## MMP0908, CBS domain, Methanococcus maripaludis

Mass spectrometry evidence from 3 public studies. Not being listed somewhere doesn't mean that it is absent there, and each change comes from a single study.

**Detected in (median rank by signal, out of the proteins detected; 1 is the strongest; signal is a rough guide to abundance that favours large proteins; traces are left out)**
• cultured cells (Methanococcus maripaludis with Desulfovibrio vulgaris) | no. 410 of 3000 (1 study)
• cultured cells | no. 220 of 730 (3 studies, 200 to 260)

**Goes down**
• HR2 coculture sample 1000 vs ancestral coculture, in syntrophic coculture of Methanococcus maripaludis and Desulfovibrio vulgaris: 1.7× (n=5)